# I79_011220, General transcription and DNA repair factor IIH helicase subunit XPB, Cricetulus griseus

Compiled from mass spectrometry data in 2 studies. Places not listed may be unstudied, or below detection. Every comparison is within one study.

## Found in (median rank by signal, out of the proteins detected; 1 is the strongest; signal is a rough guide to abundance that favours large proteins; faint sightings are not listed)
- CHO-K1GS cells | no. 2100 of 4700 (1 study)
- CHO-K1 cells | no. 2900 of 5000 (2 studies, 2600 to 3200)

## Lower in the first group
- stationary phase (168 h) vs exponential growth phase (96 h) — non-antibody-producing CHO-K1GS cells grown in shake-flask culture — 1.6× (n=4)